## Bacillus subtilis Uncharacterized protein YpmA (ypmA)

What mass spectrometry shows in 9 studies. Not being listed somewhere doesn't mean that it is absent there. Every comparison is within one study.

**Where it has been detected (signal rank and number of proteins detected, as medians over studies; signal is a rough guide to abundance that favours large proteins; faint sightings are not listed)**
• spores and germinating cells  rank 290 of 1500 (1 study)
• spores  rank 500 of 1300 (1 study)
• cultured cells  rank 730 of 1700 (6 studies, 340 to 1500)

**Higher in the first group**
• Bacillus subtilis PY79 wild-type cells; 3% ethanol (60 min) vs untreated: 1.7-fold (n=3)
• Bacillus subtilis PY79 cells with stop codons in rsbRA and rsbS and deletion of other stressosome components; 3% ethanol (60 min) vs untreated, in rsbRA/rsbS stop-codon strain: 2.8-fold (n=3)
• Bacillus subtilis PY79 cells with clean deletion of rsbRA-rsbS and all other stressosome components vs Bacillus subtilis PY79 wild-type cells; stressosome component deletion vs wild type, untreated: 1.8-fold (n=3)
• Bacillus subtilis PY79 cells with stop codons in rsbRA and rsbS and deletion of other stressosome components vs Bacillus subtilis PY79 wild-type cells; rsbRA and rsbS stop codons with other stressosome component deletions vs wild type, untreated: 1.6-fold (n=3)
• pellicle biofilm of Bacillus subtilis NCIB 3610; 32 h vs 8 h of biofilm growth: 2.8-fold (n=3)